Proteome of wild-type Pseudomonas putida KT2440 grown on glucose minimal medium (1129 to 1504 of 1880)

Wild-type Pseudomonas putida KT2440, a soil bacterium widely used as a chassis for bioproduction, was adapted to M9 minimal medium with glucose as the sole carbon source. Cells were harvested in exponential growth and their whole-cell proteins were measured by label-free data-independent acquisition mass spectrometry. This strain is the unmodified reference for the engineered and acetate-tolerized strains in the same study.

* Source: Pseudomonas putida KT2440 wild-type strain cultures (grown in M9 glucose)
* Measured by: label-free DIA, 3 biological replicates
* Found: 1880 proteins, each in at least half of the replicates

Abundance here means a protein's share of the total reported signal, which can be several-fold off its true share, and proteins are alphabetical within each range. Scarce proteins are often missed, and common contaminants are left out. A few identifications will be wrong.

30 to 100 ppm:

| Gene | Accession | Name |
| --- | --- | --- |
| acsA2 | Q88DW6 | Acetyl-coenzyme A synthetase 2 |
| aer-1 | Q88KN3 | Aerotaxis receptor Aer-1 |
| aer-2 | Q88L25 | Aerotaxis receptor Aer-2 |
| aguA | Q88R68 | Agmatine deiminase |
| algW | Q88NB1 | HtrA-like protease AlgW |
| ampC | Q88IX3 | Beta-lactamase |
| anmK | Q88QQ4 | Anhydro-N-acetylmuramic acid kinase |
| apaG | Q88QT7 | Protein ApaG |
| apaH | Q88QT8 | Bis(5'-nucleosyl)-tetraphosphatase, symmetrical |
| arcD | Q88P51 | Arginine/ornithine antiporter |
| argE | Q88CJ5 | Acetylornithine deacetylase |
| aroK | Q88CV1 | Shikimate kinase |
| arsC-1 | Q88MC8 | Arsenate reductase |
| aruF | Q88EI2 | Arginine N-succinyltransferase |
| aspC | Q88GK0 | Aspartate aminotransferase |
| bioA | Q88D44 | Adenosylmethionine-8-amino-7-oxononanoate aminotransferase |
| bioC | Q88QW9 | Malonyl-[acyl-carrier protein] O-methyltransferase |
| bioH | Q88QX0 | Biotin biosynthesis protein BioH |
| bolA | Q88M18 | BolA protein |
| braG | Q88NR8 | Branched-chain amino acid ABC transporter, ATP-binding protein |
| ccoO-2 | Q88F43 | Cytochrome c oxidase, cbb3-type, subunit II |
| ccoP-2 | Q88F41 | Cbb3-type cytochrome c oxidase subunit |
| cdsA | Q88MH5 | Phosphatidate cytidylyltransferase |
| cheR2 | Q88ER1 | Chemotaxis protein methyltransferase Cher2 |
| chev-2 | Q88L09 | Chemotaxis protein CheV |
| cmaX | Q88L50 | CmaX protein |
| cmoA | Q88MX7 | Carboxy-S-adenosyl-L-methionine synthase |
| cmpX | Q88L48 | CmpX protein |
| coaE | Q88Q65 | Dephospho-CoA kinase |
| cobI | Q88DJ8 | Precorrin-2 C20-methyltransferase |
| copA | Q88C03 | Copper resistance protein A |
| coq7 | Q88QR1 | 3-demethoxyubiquinol 3-hydroxylase |
| csdA | Q9Z408 | Probable cysteine desulfurase |
| csuC | Q88KC9 | Type 1 pili usher pathway chaperone CsuC |
| cti | Q88KB4 | Esterified fatty acid cis/trans isomerase |
| cysQ | Q88R73 | 3'(2'),5'-bisphosphate nucleotidase |
| dacB | Q88L37 | D-alanyl-D-alanine carboxypeptidase |
| dapF | Q88CF3 | Diaminopimelate epimerase |
| dctA | Q88NL9 | C4-dicarboxylate transport protein |
| dnaG | P0A118 | DNA primase |
| dusA | Q88KX0 | tRNA-dihydrouridine(20/20a) synthase |
| dxr | Q88MH4 | 1-deoxy-D-xylulose 5-phosphate reductoisomerase |
| engB | Q88RK5 | Probable GTP-binding protein EngB |
| epd | Q88D63 | D-erythrose-4-phosphate dehydrogenase |
| est | Q88FR2 | Esterase |
| estC | Q88NS7 | Carboxylesterase |
| fadA | Q88L01 | 3-ketoacyl-CoA thiolase |
| fadD2 | Q88EB6 | Long-chain-fatty-acid--CoA ligase |
| fdhE | Q88QJ9 | Protein FdhE homolog |
| flgK | Q88ES2 | Flagellar hook-associated protein FlgK |
| flhF | Q88EV9 | Flagellar biosynthetic protein FlhF |
| fliF | Q88ET4 | Flagellar M-ring protein |
| fliI | Q88ET7 | Flagellum-specific ATP synthase FliI |
| fliM | Q88EU5 | Flagellar motor switch protein FliM |
| folC | Q88LD8 | Folylpolyglutamate synthetase |
| ftsE | Q88CS0 | Cell division ABC transporter, ATP-binding protein FtsE |
| gad | Q88F18 | Guanine aminohydrolase |
| gcvP2 | Q88CI9 | Glycine dehydrogenase (decarboxylating) 2 |
| ggt-2 | Q88E09 | Gamma-glutamyltransferase |
| glgB | Q88FN1 | 1,4-alpha-glucan branching enzyme GlgB |
| gloB | Q88FF3 | Hydroxyacylglutathione hydrolase |
| gmhA | Q88N89 | Phosphoheptose isomerase |
| gmk | Q88C87 | Guanylate kinase |
| hemH | Q88PV4 | Ferrochelatase |
| holA | Q88DM9 | DNA polymerase III, delta subunit |
| hpd | Q88HC7 | 4-hydroxyphenylpyruvate dioxygenase |
| hrpB | Q88DQ1 | ATP-dependent helicase HrpB |
| hscB | Q88PK5 | Co-chaperone protein HscB homolog |
| hsdS | Q88DS7 | Type I restriction-modification system, S subunit |
| hutC | Q88CZ4 | Histidine utilization repressor |
| ispA | Q88QG6 | Geranyltranstransferase |
| ivd | Q88FM5 | Isovaleryl-CoA dehydrogenase |
| ldhA | Q88MC4 | D-lactate dehydrogenase |
| lexA1 | P0A153 | LexA repressor 1 |
| lolB | Q88PX4 | Outer-membrane lipoprotein LolB |
| lolE | Q88KY3 | Lipoprotein releasing system, permease protein |
| lpd3 | Q88C17 | Dihydrolipoyl dehydrogenase |
| lptC | Q88P97 | Lipopolysaccharide export system protein LptC |
| lpxD | Q88MH0 | UDP-3-O-acylglucosamine N-acyltransferase |
| maf-2 | Q88LM1 | 7-methyl-GTP pyrophosphatase |
| mcpA | Q88KP1 | Methyl-accepting chemotaxis protein McpA |
| mcpP | Q88IY8 | Methyl-accepting chemotaxis protein McpP |
| mcpS | Q88E10 | Methyl-accepting chemotaxis protein McpS |
| metR-1 | Q88NZ0 | Transcriptional activator MetR |
| metW | Q88CT2 | Methionine biosynthesis protein |
| minC | Q88M41 | Probable septum site-determining protein MinC |
| mltB | Q88DM0 | Membrane-bound lytic murein transglycosylase B |
| mnmE | P0A175 | tRNA modification GTPase MnmE |
| motA | Q88EW6 | Flagellar motor protein MotA |
| mrcB | Q88DY5 | Penicillin-binding protein 1B |
| mtnA | Q88M09 | Methylthioribose-1-phosphate isomerase |
| murB | Q88LM5 | UDP-N-acetylenolpyruvoylglucosamine reductase |
| murG | Q88N76 | UDP-N-acetylglucosamine--N-acetylmuramyl-(pentapeptide) pyrophosphoryl-undecaprenol N-acetylglucosamine transferase |
| mutL | Q88DD1 | DNA mismatch repair protein MutL |
| nadA | Q88NH8 | Quinolinate synthase A |
| nadD | Q88DL5 | Probable nicotinate-nucleotide adenylyltransferase |
| nnrD | Q88DC8 | ADP-dependent (S)-NAD(P)H-hydrate dehydratase |
| nuoA | Q88FH7 | NADH-quinone oxidoreductase subunit A |
| nuoE | Q88FH4 | NADH dehydrogenase I, E subunit |
| nuoH | Q88FH1 | NADH-quinone oxidoreductase subunit H |
| opgH | Q88D04 | Glucans biosynthesis glucosyltransferase H |
| pcaB | Q88N37 | 3-carboxy-cis,cis-muconate cycloisomerase |
| pcaC | Q88N35 | 4-carboxymuconolactone decarboxylase |
| pcaD | Q88N36 | 3-oxoadipate enol-lactone hydrolase |
| pcaR | Q88N41 | Pca regulon regulatory protein |
| pdxB | Q88L20 | Erythronate-4-phosphate dehydrogenase |
| pedE | Q88JH5 | Quinoprotein alcohol dehydrogenase PedE |
| pfrA | Q88RE1 | Transcriptional regulator PfrA |
| pgi1 | Q88LW9 | Glucose-6-phosphate isomerase 1 |
| phoU | Q88C58 | Phosphate-specific transport system accessory protein PhoU |
| plsB | Q88MQ0 | Glycerol-3-phosphate acyltransferase |
| pntB | Q88RH4 | NAD(P) transhydrogenase subunit beta |
| PP_0019 | Q88RW0 | Uncharacterized protein |
| PP_0020 | Q88RV9 | Uncharacterized protein |
| PP_0058 | Q88RS1 | 1-acyl-sn-glycerol-3-phosphate acyltransferase, putative |
| PP_0088 | Q88RP1 | Luciferase-like monooxygenase |
| PP_0139 | Q88RJ0 | Lipoprotein, putative |
| PP_0181 | Q88RE9 | TIGR02647 family protein |
| PP_0196 | Q88RD6 | ABC transporter, ATP-binding protein, putative |
| PP_0201 | Q88RD1 | YbaK/aminoacyl-tRNA synthetase-associated domain-containing protein |
| PP_0215 | Q88RB8 | Response regulator |
| PP_0226 | Q88RA7 | Cysteine ABC transporter, permease protein, putative |
| PP_0228 | Q88RA5 | Serine acetyltransferase |
| PP_0264 | Q88R70 | Histidine kinase |
| PP_0318 | Q88R16 | DUF904 domain-containing protein |
| PP_0346 | Q88QY8 | Heptose kinase WapQ, putative |
| PP_0347 | Q88QY7 | Serine/threonine protein kinase |
| PP_0412 | Q88QS6 | Polyamine ABC transporter, periplasmic polyamine-binding protein |
| PP_0425 | Q88QR3 | OsmC family protein |
| PP_0488 | Q88QK2 | Oxidoreductase, short chain dehydrogenase/reductase family |
| PP_0490 | Q88QK1 | Formate dehydrogenase, iron-sulfur subunit |
| PP_0500 | Q88QJ2 | dTDP-4-rhamnose reductase-related protein |
| PP_0509 | Q88QI3 | Uncharacterized protein |
| PP_0512 | Q88QI1 | Lipoprotein |
| PP_0541 | Q88QF3 | Acetyltransferase, GNAT family |
| PP_0578 | Q88QB6 | Methyltransferase, putative |
| PP_0581 | Q88QB3 | 3-oxoacyl-(Acyl-carrier-protein) reductase |
| PP_0599 | Q88Q96 | PqiB family protein |
| PP_0637 | Q877Q0 | ISPpu15, transposase Orf2 |
| PP_0673 | Q88Q25 | Uncharacterized protein |
| PP_0695 | Q88Q03 | Uncharacterized protein |
| PP_0707 | Q88PZ1 | Membrane protein, putative |
| PP_0711 | Q88PY7 | Hydrolase, isochorismatase family |
| PP_0735 | Q88PW3 | Molybdopterin biosynthesis MoeB protein, putative |
| PP_0743 | Q88PV5 | Conserved protein with NAD(P)-binding Rossmann-fold domain |
| PP_0756 | Q88PU2 | Phospholipid/glycerol acyltransferase domain-containing protein |
| PP_0765 | Q88PT3 | Adhesin |
| PP_0768 | Q88PT0 | Response regulator/TPR domain protein |
| PP_0769 | Q88PS9 | Sensor histidine kinase |
| PP_0797 | Q88PQ1 | DUF2383 domain-containing protein |
| PP_0799 | Q88PP9 | Porin, putative |
| PP_0807 | Q88PP1 | Sigma-54 dependent transcriptional regulator |
| PP_0837 | Q88PL3 | Regulator of flagellation |
| PP_0848 | Q88PK2 | Donor of Fe2+ and regulator of cysteine desulfurase activity |
| PP_0914 | Q88PD6 | GGDEF domain protein |
| PP_0925 | Q88PC5 | Acyl-CoA dehydrogenase |
| PP_1017 | Q88P36 | Sugar ABC transporter, permease protein |
| PP_1056 | Q88NZ7 | Iron-chelator utilization protein, putative |
| PP_1057 | Q88NZ6 | Transcriptional regulator, PadR family |
| PP_1070 | Q88NY3 | Amino acid ABC transporter, permease protein |
| PP_1120 | Q88NT4 | Uncharacterized protein |
| PP_1126 | Q88NS8 | Hydrolase, putative |
| PP_1128 | Q88NS6 | OmpA family protein |
| PP_1184 | Q88NM3 | Dienelactone hydrolase family protein |
| PP_1204 | Q88NK3 | Lipoprotein, putative |
| PP_1207 | Q88NK0 | HIT domain-containing protein |
| PP_1214 | Q88NJ3 | Probable transcriptional regulatory protein PP_1214 |
| PP_1262 | Q88NF0 | Transcriptional regulator, LysR family |
| PP_1289 | Q88NC3 | UPF0246 protein PP_1289 |
| PP_1313 | Q88N99 | Transcriptional regulator, AraC family |
| PP_1353 | Q88N63 | Small-conductance mechanosensitive channel |
| PP_1372 | Q88N44 | AAA+ ATPase domain-containing protein |
| PP_1373 | Q88N43 | Low-affinity inorganic phosphate transporter |
| PP_1392 | Q88N24 | NAD-binding protein, putative |
| PP_1397 | Q88N19 | Uncharacterized protein |
| PP_1400 | Q88N16 | Dicarboxylate MFS transporter |
| PP_1486 | Q88MT2 | Polyamine ABC transporter, periplasmic polyamine-binding protein |
| PP_1494 | Q88MS4 | Response regulator/GGDEF domain protein |
| PP_1502 | Q88MR7 | OmpA family protein |
| PP_1516 | Q88MQ4 | RND membrane fusion protein |
| PP_1519 | Q88MQ1 | Lipoprotein, putative |
| PP_1598 | Q88MH3 | Zinc metalloprotease |
| PP_1617 | Q88MF4 | Esterase, putative |
| PP_1628 | Q88ME5 | CinA domain protein |
| PP_1659 | Q88MB5 | Cytochrome C |
| PP_1666 | Q88MA8 | DUF2066 domain-containing protein |
| PP_1743 | Q88M32 | Sodium:solute symporter family protein |
| PP_1775 | Q88M01 | Metallo-beta-lactamase family protein |
| PP_1788 | Q88LY8 | Uncharacterized protein |
| PP_1793 | Q88LY3 | Glycosyl transferase, group 2 family protein |
| PP_1822 | Q88LV5 | GST N-terminal domain-containing protein |
| PP_1832 | Q88LU5 | 1,2-dihydroxy-3-keto-5-methylthiopentene dioxygenase |
| PP_1842 | Q88LT5 | Glutamine amidotransferase, class I |
| PP_1865 | Q877V8 | ISPpu8, transposase |
| PP_1874 | Q88LQ5 | Glutathione peroxidase |
| PP_1877 | Q88LQ2 | GAF domain protein |
| PP_1898 | Q88LN1 | MotA/TolQ/ExbB proton channel family protein |
| PP_1918 | Q88LL2 | Endolytic murein transglycosylase |
| PP_1959 | Q88LH3 | Uncharacterized protein |
| PP_1964 | Q88LG8 | Deoxynucleotide monophosphate kinase, putative |
| PP_1967 | Q88LG6 | Deoxyribonuclease, TatD family |
| PP_1968 | Q88LG5 | Transcriptional regulator, TetR family |
| PP_1983 | Q88LF0 | Sensory box protein |
| PP_1998 | Q88LD7 | Cell division protein |
| PP_2130 | Q88L07 | Soluble lytic transglycosylase, putative |
| PP_2140 | Q88KZ8 | PasA protein |
| PP_2147 | Q88KZ2 | Peptidoglycan-binding protein CsiV |
| PP_2161 | Q88KX8 | Chromosome partitioning protein ParA |
| PP_2165 | Q88KX4 | Response regulator |
| PP_2206 | Q88KT3 | Peptidase, U32 family |
| PP_2233 | Q88KQ7 | Hydrolase, isochorismatase family |
| PP_2305 | Q88KI5 | PNPLA domain-containing protein |
| PP_2308 | Q88KI2 | Acyl-CoA thioesterase II, putative |
| PP_2323 | Q88KG7 | Conserved domain protein |
| PP_2356 | Q88KD4 | Phytochrome family protein, putative |
| PP_2389 | Q88KA1 | YqcI/YcgG family protein |
| PP_2424 | Q88K67 | RNA 2',3'-cyclic phosphodiesterase |
| PP_2448 | Q88K44 | Gamma-glutamylputrescine oxidase |
| PP_2449 | Q88K43 | SPOR domain-containing protein |
| PP_2462 | Q88K30 | Lipoprotein |
| PP_2474 | Q88K19 | Glutathione S-transferase family protein |
| PP_2476 | Q88K17 | Alcohol dehydrogenase, zinc-containing |
| PP_2505 | Q88JY8 | GAF domain/GGDEF domain protein |
| PP_2545 | Q88JV2 | Trans-aconitate methyltransferase, putative |
| PP_2583 | Q88JR6 | Acetyltransferase, GNAT family |
| PP_2827 | Q88J22 | Alcohol dehydrogenase, zinc-containing |
| PP_2874 | Q88IX5 | Uncharacterized protein |
| PP_2875 | Q88IX4 | Uncharacterized protein |
| PP_2900 | Q88IU9 | Fe2+ zn2+ uptake regulation protein |
| PP_2969 | Q88IN0 | Repressor of copper utilisation proteins |
| PP_3019 | Q88II0 | Carbon-nitrogen hydrolase family protein |
| PP_3024 | Q88IH5 | ATP-binding protein |
| PP_3067 | Q88ID2 | PIN like domain-containing protein |
| PP_3088 | Q88IB1 | ImpA N-terminal domain-containing protein |
| PP_3090 | Q88IA9 | OmpA domain protein |
| PP_3092 | Q88IA7 | Type IV / VI secretion system DotU domain-containing protein |
| PP_3093 | Q88IA6 | Type VI secretion system baseplate subunit TssK |
| PP_3094 | Q88IA5 | Type VI secretion system lipoprotein TssJ |
| PP_3128 | Q88I73 | Exopolysaccharide biosynthesis/transport protein, putative |
| PP_3140 | Q88I61 | Glycosyl transferase, group 2 family protein |
| PP_3145 | Q88I56 | DUF3313 domain-containing protein |
| PP_3155 | Q88I46 | Outer membrane ferric siderophore receptor, putative |
| PP_3156 | Q88I45 | Universal stress protein family |
| PP_3504 | Q88H61 | DUF1652 domain-containing protein |
| PP_3527 | Q88H38 | Transcriptional regulator, TetR family |
| PP_3546 | Q88H19 | Sensory box histidine kinase/response regulator |
| PP_3591 | Q88GX6 | Malate dehydrogenase, putative |
| PP_3636 | Q88GT2 | Sulfonate ABC transporter, periplasmic sulfonate-binding protein, putative |
| PP_3644 | Q88GS4 | Monooxygenase subunit, putative |
| PP_3692 | Q88GM9 | RecF/RecN/SMC N-terminal domain-containing protein |
| PP_3720 | Q88GK1 | NAD(P)H quinone oxidoreductase, putative |
| PP_3782 | Q88GE2 | Carrier domain-containing protein |
| PP_3797 | Q88GC7 | Peptidase |
| PP_3800 | Q88GC4 | Periplasmic protein |
| PP_3808 | Q88GB6 | Antibiotic synthesis protein MbtH |
| PP_3814 | Q88GB0 | Polyamine ABC transporter, periplasmic polyamine-binding protein |
| PP_3823 | Q88GA2 | Cytochrome c-type protein |
| PP_3825 | Q88GA0 | DUF1883 domain-containing protein |
| PP_3827 | Q88G98 | Nitronate monooxygenase |
| PP_3909 | Q88G17 | Uncharacterized protein |
| PP_3989 | Q88FU3 | DNA-cytosine methyltransferase |
| PP_4013 | Q88FS0 | MutT/nudix family protein |
| PP_4053 | Q88FN6 | Glycosyl hydrolase, putative |
| PP_4066 | Q88FM3 | Enoyl-CoA hydratase, putative |
| PP_4067 | Q88FM2 | Acetyl-CoA carboxylase, biotin carboxylase, putative |
| PP_4100 | Q88FJ5 | Transcriptional regulator, Cro/CI family |
| PP_4114 | Q88FI2 | ATP-binding protein |
| PP_4154 | Q88FE3 | ThrB family protein/aminotransferase, class III |
| PP_4197 | Q88FA1 | Transcriptional regulator, GntR family |
| PP_4199 | Q88F99 | Lipoprotein, putative |
| PP_4213 | Q88F85 | Dipeptidase, putative |
| PP_4218 | Q88F80 | Lipase/esterase family protein |
| PP_4222 | Q88F76 | SyrP protein, putative |
| PP_4261 | Q88F38 | Cation-transporting P-type ATPase |
| PP_4285 | Q88F14 | 5-hydroxyisourate hydrolase |
| PP_4295 | Q88F05 | Transcriptional regulator, TetR family |
| PP_4313 | Q88EY7 | Peptidyl-prolyl cis-trans isomerase |
| PP_4319 | Q88EY2 | Lipoprotein |
| PP_4334 | Q88EW8 | ParA family protein |
| PP_4363 | Q88EU0 | Sensor histidine kinase/response regulator |
| PP_4364 | Q88ET9 | Anti-sigma F factor antagonist, putative |
| PP_4377 | Q88ES6 | Flagellin FlaG, putative |
| PP_4483 | Q88EI0 | Basic amino acid ABC transporter, ATP-binding protein |
| PP_4499 | Q88EG5 | Sua5/YciO/YrdC/YwlC family protein |
| PP_4515 | Q88EF0 | Transcriptional regulator, MarR family |
| PP_4535 | Q88ED0 | DUF3732 domain-containing protein |
| PP_4539 | Q88EC7 | Transcriptional regulator, LysR family |
| PP_4562 | Q88EA4 | Uncharacterized protein |
| PP_4583 | Q88E83 | Peptidase, putative |
| PP_4594 | Q88E72 | Cystathionine gamma-synthase, putative |
| PP_4620 | Q88E48 | Fumarylacetoacetase |
| PP_4632 | Q88E36 | Oxidoreductase, short-chain dehydrogenase/reductase family |
| PP_4633 | Q88E35 | SMc04008-like domain-containing protein |
| PP_4668 | Q88E00 | Transcriptional regulator, LysR family |
| PP_4692 | Q88DX6 | Aminotransferase, class I |
| PP_4737 | Q88DT2 | D-lactate dehydrogenase, putative |
| PP_4760 | Q88DR3 | Alcohol dehydrogenase, zinc-containing |
| PP_4776 | Q88DP7 | Transcriptional regulator, AsnC family |
| PP_4819 | Q88DK6 | Zinc finger/thioredoxin putative domain-containing protein |
| PP_4857 | Q88DG8 | Uncharacterized protein YhjG |
| PP_4871 | Q88DF4 | Cytokinin riboside 5'-monophosphate phosphoribohydrolase |
| PP_4872 | Q88DF3 | UPF0313 protein PP_4872 |
| PP_4897 | Q88DD0 | N-acetylmuramoyl-L-alanine amidase |
| PP_4923 | Q88DA4 | Outer membrane efflux protein |
| PP_4943 | Q88D84 | Glycosyl transferase, putative |
| PP_4949 | Q88D78 | TldD/PmbA family protein |
| PP_4959 | Q88D68 | Sensory box protein/response regulator |
| PP_4966 | Q88D61 | Transcriptional regulator, ArsR family |
| PP_4983 | Q88D45 | Flavin-containing monamine oxidase family protein |
| PP_5002 | Q88D26 | Gamma-butyrobetaine hydroxylase-like N-terminal domain-containing protein |
| PP_5008 | Q88D20 | Polyhydroxyalkanoate granule-associated protein GA1 |
| PP_5023 | Q88D06 | Amino acid ABC transporter, permease protein |
| PP_5039 | Q88CZ0 | DUF924 domain-containing protein |
| PP_5070 | Q88CW0 | ParA family protein |
| PP_5090 | Q88CU0 | Cell division protein |
| PP_5100 | Q88CT0 | dITP/XTP pyrophosphatase |
| PP_5114 | Q88CR6 | Ribosomal RNA small subunit methyltransferase D |
| PP_5144 | Q88CN6 | NRDE family protein |
| PP_5154 | Q88CM6 | Oxidoreductase, FAD-binding, putative |
| PP_5156 | Q88CM4 | DUF4399 domain-containing protein |
| PP_5203 | Q88CH8 | 5-formyltetrahydrofolate cyclo-ligase |
| PP_5212 | Q88CG9 | Oxidoreductase, iron-sulfur-binding |
| PP_5231 | Q88CF0 | Hydrolase, haloacid dehalogenase-like family |
| PP_5235 | Q88CE6 | Ubiquinone biosynthesis accessory factor UbiK |
| PP_5258 | Q88CC3 | Aldehyde dehydrogenase family protein |
| PP_5267 | Q88CB4 | Cytochrome c5 |
| PP_5279 | Q88CA2 | (S)-ureidoglycine aminohydrolase cupin domain-containing protein |
| PP_5322 | Q88C61 | Metal ion transporter, putative |
| PP_5332 | Q88C51 | Putative glucose-6-phosphate 1-epimerase |
| prmA | Q88DK7 | Ribosomal protein L11 methyltransferase |
| prpD | Q88KF2 | 2-methylcitrate dehydratase |
| psd | Q88DB9 | Phosphatidylserine decarboxylase proenzyme |
| ptsN | Q88PA0 | Phosphotransferase system, nitrogen regulatory IIA protein |
| purN | Q88MB0 | Phosphoribosylglycinamide formyltransferase |
| radA | Q88E24 | DNA repair protein radA |
| rbsB | Q88K38 | Ribose ABC transporter, periplasmic ribose-binding protein |
| recD | Q88DZ6 | RecBCD enzyme subunit RecD |
| recG | Q88C73 | ATP-dependent DNA helicase RecG |
| recQ | Q88EE9 | ATP-dependent DNA helicase RecQ |
| rhlB | Q88NB7 | ATP-dependent RNA helicase RhlB |
| rimM | Q88MV5 | Ribosome maturation factor RimM |
| rlmG | Q88E20 | Ribosomal RNA large subunit methyltransferase G |
| rmd | Q88LX7 | Oxidoreductase Rmd |
| rnc | Q88MY5 | Ribonuclease 3 |
| rnt | Q88NW8 | Ribonuclease T |
| rsgA | Q88DC4 | Small ribosomal subunit biogenesis GTPase RsgA |
| rsmB | Q88RR3 | Ribosomal RNA small subunit methyltransferase B |
| rubB | Q88C69 | Rubredoxin reductase |
| ruvA | Q88NJ1 | Holliday junction branch migration complex subunit RuvA |
| ruvB | Q88NJ0 | Holliday junction branch migration complex subunit RuvB |
| sbcB | Q88N51 | Exodeoxyribonuclease I |
| sbcC | Q88LB1 | Exonuclease SbcC |
| sbcD | Q88LB0 | Exonuclease SbcD |
| sdhE | Q88MZ4 | FAD assembly factor SdhE |
| selB | Q88QJ7 | Selenocysteine-specific translation elongation factor |
| selD | P59392 | Selenide, water dikinase |
| slyD | Q88PS2 | Peptidyl-prolyl cis-trans isomerase |
| smpB | Q88DT6 | SsrA-binding protein |
| sodA | Q88PA4 | Superoxide dismutase |
| surE | Q88MF1 | 5'-nucleotidase SurE |
| tauA | Q88RA0 | Taurine ABC transporter, periplasmic taurine-binding protein |
| tesB | Q88DR1 | Acyl-CoA thioesterase II |
| thiE | Q88DP1 | Thiamine-phosphate synthase |
| tolA | Q88NI6 | Biopolymer transport protein TolA |
| tolR | Q88NI7 | Biopolymer transport protein TolR |
| trpF | Q88LE0 | N-(5'-phosphoribosyl)anthranilate isomerase |
| truD | Q88MF2 | tRNA pseudouridine synthase D |
| trxC | Q88CW1 | Thioredoxin 2 |
| tsaC | Q88RQ9 | Threonylcarbamoyl-AMP synthase |
| tsaD | Q88QU6 | tRNA N6-adenosine threonylcarbamoyltransferase |
| ttg2B | Q88P93 | Toluene tolerance ABC efflux transporter, permease |
| ubiH | Q88CI2 | 2-octaprenyl-6-methoxyphenyl hydroxylase |
| waaF | Q88QZ3 | Heptosyltransferase II |
| waaP | Q88QZ0 | Lipopolysaccharide core heptose(I) kinase |
| xdhB | Q88F20 | Xanthine dehydrogenase, XdhB subunit |
| xseB | Q88QG5 | Exodeoxyribonuclease 7 small subunit |